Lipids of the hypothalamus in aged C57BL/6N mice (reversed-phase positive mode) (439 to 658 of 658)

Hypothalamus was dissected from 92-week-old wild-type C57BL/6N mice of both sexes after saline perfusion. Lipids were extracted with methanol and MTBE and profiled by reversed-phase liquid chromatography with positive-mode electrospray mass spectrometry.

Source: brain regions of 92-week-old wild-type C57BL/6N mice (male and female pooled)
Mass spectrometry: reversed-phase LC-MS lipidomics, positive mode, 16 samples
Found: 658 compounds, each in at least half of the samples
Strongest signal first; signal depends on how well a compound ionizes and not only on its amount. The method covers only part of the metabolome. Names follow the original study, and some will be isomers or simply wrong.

SM 42:4;O2
PG 38:5
Cer 18:0;O2/24:1
PC 24:0_18:2
PI 40:7
PC O-55:6 or PC P-55:5
PC 41:3
DG 20:0_20:4
TG 18:1_18:1_22:6
PI 38:3
PE O-39:1 or PE P-39:0
PC 44:8
PC O-38:0
PS 34:2
CAR 22:6
PC 37:4
LPC 22:4
CAR 20:0
PS 42:4
TG 18:0_18:0_20:4
PC 46:10
PI 36:2
PC O-40:5 or PC P-40:4
PC 60:7
PE 46:10
PC O-39:2 or PC P-39:1
PI-Cer d40:0;O
DG 17:0_18:1
LPE 17:0
TG 18:0_20:4_20:4
HexCer 18:1;O2/26:0
PS 42:6
HexCer 17:1;O3/24:0;O
Cer 18:1;O2/24:0
PS 38:6
LPC 24:0
PI 38:1
PC 43:4
LPE 20:0
PC 15:0_20:4
TG 18:1_18:1_18:2
PC O-36:6 or PC P-36:5
TG 14:0_16:0_18:2
TG 18:0_18:0_22:6
CE 20:4
Cer 18:1;O2/22:0
TG 46:1
PC 15:0_18:2
Cer 18:0;O2/22:0
TG 16:0_18:1_22:5
SHexCer 18:1;O2/26:1
LPC 20:1
LPE 16:1
PC 29:0
PC 54:7
PC 52:6
PC O-30:7 or PC P-30:6
PC O-40:4 or PC P-40:3
PC 42:0
PE 46:12
PE O-32:0
PC 35:4
DG 23:0_18:1
TG 18:0_22:6_22:6
TG 16:0_18:2_22:6
LPC 19:0
TG 44:0
PC 35:3
PI 40:8
PC 58:12
PE 41:7
PC 39:7
PC 44:1
TG 18:0_18:1_20:3
HexCer d46:4
BMP 20:4_20:4
SHexCer 18:0;O2/24:0
LPC 22:1
LPC 22:0
LPE 20:3
TG 16:0_17:0_18:0
LPC O-16:1
PS 44:9
LPC 24:1
TG 16:0_18:1_22:4
CAR 12:0
TG 16:0_18:2_20:5
TG 49:1
HexCer 41:2;O2
PC 37:3
LPC 14:0
PI 36:5
TG 18:1_18:2_22:6
TG 14:0_15:0_16:0
TG 18:1_18:1_22:0
Cer 20:1;O2/24:1
Cer 18:1;O2/24:3
TG 58:1
LPC 24:6
LPE 24:4
PC 52:5
PS 39:6
CAR 18:2
TG 18:1_20:4_22:6
SHexCer 18:1;O2/16:0
CAR 14:1
Sphinganine 20:0
PC 17:1_18:2
PE O-36:0
PC 37:7
PC 44:6
CAR 17:0
PC 58:10
SM 40:4;O3
LPC 20:3/0:0
TG 18:1_18:1_22:4
PC 17:0
LPE 22:1
CL 34:1_36:2
PC 56:10
TG 15:0_16:0_18:2
PC 16:0_9:0;CHO
PC 56:7
PC 45:7
PC 44:9
PC 26:1_20:4
TG 53:1
PC 46:7
PC 45:5
PC O-38:1
LPE 18:2
PC 43:6
TG 46:2
PC 56:4
PS 24:0_18:1
LPC O-18:1
TG 14:0_16:1_20:4
LPC O-18:2
TG 16:0_18:2_18:2
TG 16:0_17:0_18:1
Cer 18:2;O2/24:0
LPC 23:0
TG 47:0
PC O-29:6 or PC P-29:5
PC 60:12
TG 42:0
DG 34:2
LPC O-18:0
TG 18:1_18:2_18:2
HexCer d44:2
Cer 18:0;O2/23:0
TG 58:4
PC P-36:5 or PC O-36:6
TG 44:1
DG 18:1_26:1
PE 23:1
LPE 20:2
PC 46:12
CAR 22:4
TG 18:1_18:1_24:0
DG 16:0_22:6
PC 35:5
TG 18:1_22:6_22:6
TG 16:0_18:2_20:4
LPE 24:6
CAR 15:2
PC 40:8
TG 18:1_18:2_18:3
Sphinganine 24:0
TG 18:1_18:2_22:0
CE 18:4
PC O-31:6 or PC P-31:5
PC 22:0_20:3
TG 56:4
TG 16:0_18:2_18:3
TG 52:5
LPE 24:5
PC 41:0
PS 42:5
PC O-35:7 or PC P-35:6
PC O-42:2 or PC P-42:1
PC O-25:6 or PC P-25:5
LPE 22:3
TG 48:3
TG 40:0
LPC 26:1
LPC 26:0
PE O-38:0
Cer 18:0;O2/24:0
PE P-18:0_22:0 or PE O-18:1_22:0
TG 17:0_18:1_18:1
LPE 26:6
PC 43:0
PC O-44:5 or PC P-44:4
CE 18:1
TG 15:0_16:1_18:2
DG 18:2_18:2
PC 58:11
Sphinganine 25:0
LPC 20:2
CAR 10:0
LPE 22:2
CL 32:0_36:2
PC 46:1
Cer 18:1;O2/26:0
PC 46:2
PC 44:0
TG 51:3
TG 44:2
TG 50:3
PC 46:4
PC 40:4
TG 18:0_18:1_20:1
TG 42:1
PC 48:1
HexCer 18:0;O2/26:1
LPE 21:0
TG 40:1
CE 20:5
TG 36:0